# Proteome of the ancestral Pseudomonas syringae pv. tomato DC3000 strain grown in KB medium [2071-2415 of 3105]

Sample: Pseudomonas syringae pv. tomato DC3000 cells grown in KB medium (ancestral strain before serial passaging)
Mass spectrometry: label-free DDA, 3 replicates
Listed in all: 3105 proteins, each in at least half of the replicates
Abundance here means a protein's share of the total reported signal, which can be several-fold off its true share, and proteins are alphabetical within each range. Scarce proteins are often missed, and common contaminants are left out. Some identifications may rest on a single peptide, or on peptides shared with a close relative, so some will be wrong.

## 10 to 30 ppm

| id | name |
| --- | --- |
| acdS | 1-aminocyclopropane-1-carboxylate deaminase |
| algD | GDP-mannose 6-dehydrogenase |
| araG | Arabinose import ATP-binding protein AraG |
| bpt | Aspartate/glutamate leucyltransferase |
| copB | Copper resistance protein B homolog |
| cysA | Sulfate/thiosulfate import ATP-binding protein CysA |
| ddlA | D-alanine--D-alanine ligase A |
| def2 | Peptide deformylase 2 |
| dinB | DNA polymerase IV |
| dusA | tRNA-dihydrouridine(20/20a) synthase |
| glyQ | Glycine--tRNA ligase alpha subunit |
| hflD | High frequency lysogenization protein HflD homolog |
| hmgA | Homogentisate 1,2-dioxygenase |
| mnmE | tRNA modification GTPase MnmE |
| norM | Probable multidrug resistance protein NorM |
| pdxB | Erythronate-4-phosphate dehydrogenase |
| PSPTOA0028 |  |
| PSPTO_0031 | Ser/Thr protein phosphatase family protein |
| PSPTO_0038 | Conserved domain protein |
| PSPTO_0050 | Three-Cys-motif partner protein TcmP |
| PSPTO_0065 |  |
| PSPTO_0095 | Phospholipase D family protein |
| PSPTO_0096 | Transcriptional regulator, GntR family/aminotransferase, class I |
| PSPTO_0106 |  |
| PSPTO_0109 | FAD/NAD(P)-binding domain-containing protein |
| PSPTO_0110 | Metallo-beta-lactamase superfamily protein |
| PSPTO_0120 | Membrane protein, putative |
| PSPTO_0161 | CigR |
| PSPTO_0186 | D,D-heptose 1,7-bisphosphate phosphatase |
| PSPTO_0206 | Antitoxin Xre/MbcA/ParS-like toxin-binding domain-containing protein |
| PSPTO_0256 |  |
| PSPTO_0326 | Thioesterase domain-containing protein |
| PSPTO_0350 | Putative aliphatic sulfonates-binding protein |
| PSPTO_0362 | Transcriptional regulator, DeoR family |
| PSPTO_0378 | DNA-binding heavy metal response regulator |
| PSPTO_0381 | DUF1090 domain-containing protein |
| PSPTO_0388 | Lipoprotein, putative |
| PSPTO_0406 | cyclic-guanylate-specific phosphodiesterase |
| PSPTO_0433 |  |
| PSPTO_0436 | Haloacid dehalogenase-like hydrolase |
| PSPTO_0471 | Nucleotidyltransferase, putative |
| PSPTO_0484 |  |
| PSPTO_0505 | diguanylate cyclase |
| PSPTO_0528 | Double-GTPase 1 domain-containing protein |
| PSPTO_0538 |  |
| PSPTO_0542 |  |
| PSPTO_0543 |  |
| PSPTO_0545 | SpoVR like family protein |
| PSPTO_0555 | Aminoglycoside phosphotransferase domain-containing protein |
| PSPTO_0592 |  |
| PSPTO_0610 |  |
| PSPTO_0665 | ROK family protein |
| PSPTO_0695 |  |
| PSPTO_0734 | MaoC-like domain protein |
| PSPTO_0776 |  |
| PSPTO_0817 | Oxidoreductase, FAD-binding protein |
| PSPTO_0818 | Transcriptional regulator, MarR family |
| PSPTO_0840 | DUF3742 family protein |
| PSPTO_0856 | RelA/SpoT domain-containing protein |
| PSPTO_0897 | DNA-binding response regulator, LuxR family |
| PSPTO_0898 | histidine kinase |
| PSPTO_0920 | DUF1780 domain-containing protein |
| PSPTO_0989 | Chromosome partitioning protein |
| PSPTO_0990 | Uncharacterized protein |
| PSPTO_1008 | Methyl-accepting chemotaxis protein |
| PSPTO_1030 |  |
| PSPTO_1075 | O-antigen ABC transporter, ATP-binding protein, putative |
| PSPTO_1088 | DUF1016 domain-containing protein |
| PSPTO_1110 |  |
| PSPTO_1159 | Bmp family protein |
| PSPTO_1181 |  |
| PSPTO_1191 | Protein SirB1 N-terminal domain-containing protein |
| PSPTO_1204 | Regulatory protein, putative |
| PSPTO_1211 | Membrane protein, putative |
| PSPTO_1264 |  |
| PSPTO_1307 | DNA-binding heavy metal response regulator |
| PSPTO_1308 | AcrB/AcrD/AcrF family protein |
| PSPTO_1333 | ATPase |
| PSPTO_1336 | Transcriptional regulator, ArsR family |
| PSPTO_1440 | Aminotransferase, classes I and II |
| PSPTO_1465 | Bacterial transferase, hexapeptide repeat protein |
| PSPTO_1482 | histidine kinase |
| PSPTO_1581 | Conserved domain protein |
| PSPTO_1592 | TPR domain protein |
| PSPTO_1622 | Glycine betaine-binding protein, putative |
| PSPTO_1632 | Acetyltransferase, GNAT family |
| PSPTO_1688 | Thioredoxin, putative |
| PSPTO_1714 |  |
| PSPTO_1737 | Sensory box/GGDEF domain/EAL domain protein |
| PSPTO_1748 | prephenate dehydrogenase |
| PSPTO_1753 | MBL fold metallo-hydrolase |
| PSPTO_1754 | UDP-glucose 4-epimerase, putative |
| PSPTO_1763 | Uncharacterized protein |
| PSPTO_1767 |  |
| PSPTO_1803 | histidine kinase |
| PSPTO_1865 | NADH:flavin oxidoreductase/NADH oxidase family protein |
| PSPTO_1874 |  |
| PSPTO_1911 | Response regulator/TPR domain protein |
| PSPTO_1934 |  |
| PSPTO_1966 |  |
| PSPTO_1985 | MotB protein |
| PSPTO_2005 | Conserved domain protein |
| PSPTO_2023 | Exonuclease, putative |
| PSPTO_2037 | Smr domain protein |
| PSPTO_2066 | Dephospho-CoA kinase |
| PSPTO_2070 | Cytochrome c2 |
| PSPTO_2071 | Outer membrane receptor protein |
| PSPTO_2099 | Helicase/SNF2 family domain protein |
| PSPTO_2100 | Peptidoglycan-binding protein CsiV |
| PSPTO_2117 | Response regulator |
| PSPTO_2130 | DNA-binding response regulator, LuxR family |
| PSPTO_2144 | Thiamine pyrophosphate-binding protein |
| PSPTO_2155 | Aminotransferase, class V |
| PSPTO_2182 | Oxidoreductase, zinc-binding protein |
| PSPTO_2188 | Lipoprotein, putative |
| PSPTO_2214 | DUF4389 domain-containing protein |
| PSPTO_2218 | Hydrolase, alpha/beta fold family |
| PSPTO_2251 | CHAD domain-containing protein |
| PSPTO_2260 | DUF917 family protein |
| PSPTO_2277 | 5'-nucleotidase, putative |
| PSPTO_2278 | Universal stress protein family |
| PSPTO_2286 | Transcriptional regulator, GntR family |
| PSPTO_2298 | RNA polymerase sigma factor-70 sigW, putative |
| PSPTO_2306 |  |
| PSPTO_2337 |  |
| PSPTO_2347 | Transcriptional regulator, TetR family |
| PSPTO_2355 | Glutathione-regulated potassium-efflux system protein |
| PSPTO_2365 | DUF1654 domain-containing protein |
| PSPTO_2442 | CheW domain protein |
| PSPTO_2444 | Acetyltransferase, GNAT family |
| PSPTO_2477 | Endoribonuclease L-PSP family protein |
| PSPTO_2529 | Peptidyl-prolyl cis-trans isomerase |
| PSPTO_2563 | Phosphonate ABC transporter, ATP-binding protein |
| PSPTO_2569 | Amidase family protein |
| PSPTO_2627 | Amino acid ABC transporter, periplasmic amino acid-binding protein |
| PSPTO_2636 |  |
| PSPTO_2673 | Aldehyde dehydrogenase family protein |
| PSPTO_2693 | Conserved domain protein |
| PSPTO_2711 | Response regulator |
| PSPTO_2722 | Oxidoreductase, Gfo/Idh/MocA family |
| PSPTO_2744 | Transcriptional regulator, LysR family |
| PSPTO_2756 | Outer membrane efflux protein |
| PSPTO_2758 | 3-oxoacyl-[acyl-carrier-protein] reductase FabG |
| PSPTO_2760 |  |
| PSPTO_2765 | Lactonase family protein |
| PSPTO_2766 | Probable ATP-binding protein YbiT |
| PSPTO_2773 | Hemerythrin-like domain-containing protein |
| PSPTO_2774 | Lipoprotein |
| PSPTO_2856 | Site-specific recombinase, phage integrase family |
| PSPTO_2878 | Lipoprotein, putative |
| PSPTO_2880 | VWFA domain-containing protein |
| PSPTO_2905 |  |
| PSPTO_2997 | Methyl-accepting chemotaxis protein |
| PSPTO_3008 | Amino acid ABC transporter, periplasmic amino acid-binding protein |
| PSPTO_3100 |  |
| PSPTO_3114 | Lipoprotein, putative |
| PSPTO_3117 | Uncharacterized protein |
| PSPTO_3119 | Trehalase |
| PSPTO_3127 |  |
| PSPTO_3130 |  |
| PSPTO_3133 | Methyltransferase, putative |
| PSPTO_3147 | VWFA domain-containing protein |
| PSPTO_3154 |  |
| PSPTO_3157 | DUF4880 domain-containing protein |
| PSPTO_3184 | Oxidoreductase, aldo/keto reductase family |
| PSPTO_3189 | Aminoglycoside phosphotransferase domain-containing protein |
| PSPTO_3192 | Amidase family protein |
| PSPTO_3232 | VOC domain-containing protein |
| PSPTO_3258 | Iron ABC transporter, ATP-binding protein |
| PSPTO_3287 | D-isomer specific 2-hydroxyacid dehydrogenase family protein |
| PSPTO_3315 |  |
| PSPTO_3335 | ABC transporter, periplasmic substrate-binding protein, putative |
| PSPTO_3340 | DsrH family protein |
| PSPTO_3420 | Bacteriophage protein |
| PSPTO_3421 | Repressor protein c2 |
| PSPTO_3430 | 6-carboxy-5,6,7,8-tetrahydropterin synthase |
| PSPTO_3468 | FAD-dependent urate hydroxylase HpyO/Asp monooxygenase CreE-like FAD/NAD(P)-binding domain-containing protein |
| PSPTO_3469 | DNA-binding protein |
| PSPTO_3478 | DUF2789 domain-containing protein |
| PSPTO_3489 | Putative ribose/galactose/methyl galactoside import ATP-binding protein |
| PSPTO_3492 | Oxidoreductase, Gfo/Idh/MocA family |
| PSPTO_3495 | IolD protein |
| PSPTO_3499 | IolE protein |
| PSPTO_3512 | Uncharacterized protein |
| PSPTO_3522 | Soluble lytic murein transglycosylase, putative |
| PSPTO_3543 | DUF7693 domain-containing protein |
| PSPTO_3600 | Oxidoreductase, molybdopterin-binding protein |
| PSPTO_3665 | 5-hydroxyisourate hydrolase |
| PSPTO_3691 | Ea59 protein |
| PSPTO_3693 | Uncharacterized protein |
| PSPTO_3713 | Methyltransferase type 11 domain-containing protein |
| PSPTO_3719 | ABC transporter, permease protein |
| PSPTO_3763 | TPR domain protein |
| PSPTO_3778 | BNR/Asp-box repeat protein |
| PSPTO_3789 | DUF2797 domain-containing protein |
| PSPTO_3840 |  |
| PSPTO_3847 | MotA/TolQ/ExbB proton channel family protein |
| PSPTO_3870 | Patatin family protein |
| PSPTO_4034 | CinA domain protein |
| PSPTO_4047 | Uncharacterized protein |
| PSPTO_4066 | Conserved domain protein |
| PSPTO_4119 |  |
| PSPTO_4129 | Uncharacterized protein |
| PSPTO_4149 |  |
| PSPTO_4175 | C4-dicarboxylate transport sensor protein DctB |
| PSPTO_4230 | histidine kinase |
| PSPTO_4231 |  |
| PSPTO_4289 | TPM domain-containing protein |
| PSPTO_4322 | Integrase |
| PSPTO_4329 | ISPs1, transposase OrfA |
| PSPTO_4421 |  |
| PSPTO_4424 |  |
| PSPTO_4427 | Transcriptional regulator, AraC family |
| PSPTO_4449 | 3-deoxy-D-manno-octulosonate 8-phosphate phosphatase KdsC |
| PSPTO_4467 | YhdP central domain-containing protein |
| PSPTO_4547 |  |
| PSPTO_4549 | Probable 5-dehydro-4-deoxyglucarate dehydratase |
| PSPTO_4575 |  |
| PSPTO_4576 | Glycine betaine/choline OpuC ABC transporter, permease protein |
| PSPTO_4577 | Glycine betaine/choline OpuC ABC transporter, periplasmic substrate-binding protein |
| PSPTO_4580 | Uncharacterized protein |
| PSPTO_4634 | N-acetylmuramoyl-L-alanine amidase, putative |
| PSPTO_4648 |  |
| PSPTO_4651 | Oxidoreductase, molybdopterin-binding subunit |
| PSPTO_4814 |  |
| PSPTO_4825 |  |
| PSPTO_4837 | diguanylate cyclase |
| PSPTO_4840 | MutT/nudix family protein |
| PSPTO_4841 | Translation initiation factor SUI1, putative |
| PSPTO_4874 | CbiG protein/precorrin-3B C17-methyltransferase |
| PSPTO_4876 |  |
| PSPTO_4885 | Branched-chain amino acid ABC transporter, periplasmic amino acid-binding protein |
| PSPTO_4911 |  |
| PSPTO_4953 |  |
| PSPTO_4988 | Spore protein YkvP/CgeB glycosyl transferase-like domain-containing protein |
| PSPTO_4990 | GNAT family N-acetyltransferase |
| PSPTO_4997 | Serine/threonine protein kinase |
| PSPTO_4998 | Lipopolysaccharide biosynthesis protein, putative |
| PSPTO_4999 | Lipopolysaccharide core biosynthesis protein, putative |
| PSPTO_5037 | UPF0301 protein PSPTO_5037 |
| PSPTO_5061 | 3-oxo-tetronate kinase |
| PSPTO_5083 |  |
| PSPTO_5087 |  |
| PSPTO_5099 |  |
| PSPTO_5130 |  |
| PSPTO_5131 |  |
| PSPTO_5176 | RNA polymerase sigma-70 family protein |
| PSPTO_5222 |  |
| PSPTO_5238 |  |
| PSPTO_5239 | glutathione-specific gamma-glutamylcyclotransferase |
| PSPTO_5267 |  |
| PSPTO_5274 |  |
| PSPTO_5293 | D-2-hydroxyglutarate dehydrogenase |
| PSPTO_5306 | Putrescine ABC transporter, periplasmic putrescine-binding protein |
| PSPTO_5330 | Divergent polysaccharide deacetylase family protein |
| PSPTO_5356 |  |
| PSPTO_5374 | Type II toxin-antitoxin system RelE/ParE family toxin |
| PSPTO_5377 | Membrane protein, putative |
| PSPTO_5391 | Outer membrane porin, OprD family |
| PSPTO_5406 |  |
| PSPTO_5409 | ATP-dependent DNA helicase RecQ |
| PSPTO_5416 | Serine/threonine protein kinase, putative |
| PSPTO_5430 | PAAR domain-containing protein |
| PSPTO_5436 | Rhs element Vgr protein |
| PSPTO_5450 | Uncharacterized protein |
| PSPTO_5469 | Uncharacterized protein |
| PSPTO_5486 | Phosphate ABC transporter, permease protein, putative |
| PSPTO_5489 | Cytosolic long-chain acyl-CoA thioester hydrolase family protein |
| PSPTO_5506 | Acetyltransferase, GNAT family |
| PSPTO_5515 | Transcriptional regulator, RpiR family |
| PSPTO_5520 | Cytosolic long-chain acyl-CoA thioester hydrolase family protein |
| PSPTO_5540 | Acyltransferase, putative |
| PSPTO_B0012 | Uncharacterized protein |
| pyrH | Uridylate kinase |
| rlmF | Ribosomal RNA large subunit methyltransferase F |
| rlmG | Ribosomal RNA large subunit methyltransferase G |
| rsmA | Ribosomal RNA small subunit methyltransferase A |
| selU | tRNA 2-selenouridine synthase |
| thiI | tRNA sulfurtransferase |
| trpD | Anthranilate phosphoribosyltransferase |
| ung | Uracil-DNA glycosylase |
| uppP | Undecaprenyl-diphosphatase |
| ydiU | Protein nucleotidyltransferase YdiU |

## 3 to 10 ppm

| gene or accession | name |
| --- | --- |
| ccmE | Cytochrome c-type biogenesis protein CcmE |
| lexA2 | LexA repressor 2 |
| lolB | Outer-membrane lipoprotein LolB |
| lpxK | Tetraacyldisaccharide 4'-kinase |
| mtgA | Biosynthetic peptidoglycan transglycosylase |
| nadD | Probable nicotinate-nucleotide adenylyltransferase |
| PSPTO_0005 | site-specific DNA-methyltransferase (adenine-specific) |
| PSPTO_0277 | Uncharacterized protein |
| PSPTO_0319 | Type IV pilus biogenesis protein |
| PSPTO_0356 | DUF4124 domain-containing protein |
| PSPTO_0453 | DUF2780 domain-containing protein |
| PSPTO_0522 | Conserved domain protein |
| PSPTO_0657 | Uncharacterized protein |
| PSPTO_0682 | ABC transporter, ATP-binding protein |
| PSPTO_0757 | Adenine deaminase |
| PSPTO_1121 |  |
| PSPTO_1360 | Bmp family protein |
| PSPTO_1364 | Ester cyclase |
| PSPTO_1485 | Conserved domain protein |
| PSPTO_1555 |  |
| PSPTO_1606 | histidine kinase |
| PSPTO_1820 | Uncharacterized protein |
| PSPTO_1866 | Transcriptional regulator, TetR family |
| PSPTO_1921 | Glutamine synthetase |
| PSPTO_2021 | ABC transporter, ATP-binding/permease protein |
| PSPTO_2140 | Cation ABC transporter, ATP-binding protein |
| PSPTO_2142 | Periplasmic protein |
| PSPTO_2349 | RNA pseudouridine synthase family protein |
| PSPTO_2474 | DNA/RNA non-specific endonuclease |
| PSPTO_2492 | Oxidoreductase, short-chain dehydrogenase/reductase family |
| PSPTO_2626 | Transcriptional regulator, LysR family |
| PSPTO_2751 | Transcriptional regulator, LysR family |
| PSPTO_2847 | ThiJ/PfpI family protein |
| PSPTO_3291 | Methyl-accepting chemotaxis protein |
| PSPTO_3305 | Uncharacterized protein |
| PSPTO_3341 | Sulfurtransferase |
| PSPTO_3381 | DNA-binding response regulator |
| PSPTO_3526 | DNA-binding response regulator, LuxR family |
| PSPTO_3556 |  |
| PSPTO_3664 | Transcriptional regulator, GntR family |
| PSPTO_3685 | Methyl-accepting chemotaxis protein |
| PSPTO_3780 | Glutathionylspermidine synthase family protein |
| PSPTO_3957 | UPF0033 domain-containing protein |
| PSPTO_4082 | Oxidoreductase, short chain dehydrogenase/reductase family |
| PSPTO_4101 |  |
| PSPTO_4263 | Oxidoreductase, short chain dehydrogenase/reductase family |
| PSPTO_4274 | Transcriptional regulator, TetR family |
| PSPTO_4302 | Transcriptional regulator, TetR family |
| PSPTO_4317 | RDD domain-containing protein |
| PSPTO_4483 | DUF2845 domain-containing protein |
| PSPTO_4564 | ABC-type dipeptide transporter |
| PSPTO_4607 | AAA+ ATPase domain-containing protein |
| PSPTO_4631 | cyclic-guanylate-specific phosphodiesterase |
| PSPTO_4650 | Aldehyde oxidase and xanthine dehydrogenase family protein |
| PSPTO_4853 | Type II/IV secretion system protein, putative |
| PSPTO_4898 |  |
| PSPTO_5050 |  |
| PSPTO_5342 |  |
| PSPTO_5474 |  |
| PSPTO_5477 |  |
| PSPTO_5537 | Alpha/beta fold hydrolase |
| PSPTO_B0025 | Type II toxin-antitoxin system RelE/ParE family toxin |